**cpb1 (Carboxypeptidase B), Danio rerio [F1QJN9]**

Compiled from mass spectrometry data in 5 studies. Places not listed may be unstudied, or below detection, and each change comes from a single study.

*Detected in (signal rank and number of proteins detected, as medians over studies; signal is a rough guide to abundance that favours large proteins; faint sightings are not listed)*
- gastrointestinal tract; #14 of 1700 (1 study)
- testis; #250 of 1100 (1 study)
- liver; #1100 of 3000 (2 studies, 180 to 2100)
- sperm; #3200 of 4700 (1 study)

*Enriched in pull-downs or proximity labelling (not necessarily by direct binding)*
- AHA-labeled (4 mM, 48 h) vs unlabeled control — BONCAT (DBCO-agarose click) pull-downs from whole zebrafish larvae — 29× (n=3)